Sumo (Small ubiquitin-related modifier), Drosophila melanogaster [O97102]

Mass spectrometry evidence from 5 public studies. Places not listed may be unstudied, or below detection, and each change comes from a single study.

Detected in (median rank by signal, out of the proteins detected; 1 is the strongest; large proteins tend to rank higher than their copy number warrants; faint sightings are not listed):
- prepupa — no. 120 of 6900 (1 study)
- embryo — no. 96 of 1600 (1 study)
- larva — no. 390 of 5100 (2 studies, 200 to 590)

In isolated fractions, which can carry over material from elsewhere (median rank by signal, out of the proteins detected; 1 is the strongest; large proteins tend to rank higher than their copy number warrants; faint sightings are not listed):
- S2 cells, lipid droplets — no. 280 of 4100 (1 study)

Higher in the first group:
- P. entomophila infection (6 h) vs uninfected — dissected guts of adult male Drosophila melanogaster — 1.5x (n=5)
- P. entomophila infection (16 h) vs uninfected — dissected guts of adult male Drosophila melanogaster — 2.2x (n=5)
- P. entomophila infection (16 h) vs uninfected — dissected guts of adult female Drosophila melanogaster — 3.1x (n=5)